Title: Uncharacterized protein (LOC542817), Triticum aestivum

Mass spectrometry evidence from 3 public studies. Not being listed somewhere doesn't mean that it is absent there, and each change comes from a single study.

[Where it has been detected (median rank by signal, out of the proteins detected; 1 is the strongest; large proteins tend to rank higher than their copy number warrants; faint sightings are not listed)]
• root — #11 of 6100 (1 study)
• endosperm transfer cells — #29 of 900 (1 study)
• starchy endosperm — #52 of 830 (1 study)
• leaf — #150 of 4100 (1 study)
• sub-aleurone — #78 of 710 (1 study)
• aleurone — #87 of 810 (1 study)

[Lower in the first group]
• leaves of hydroponically grown wheat seedlings (cultivar Leningradskaya 6) | drought (20% PEG-6000, 8 days) vs control | 1.7x (n=3)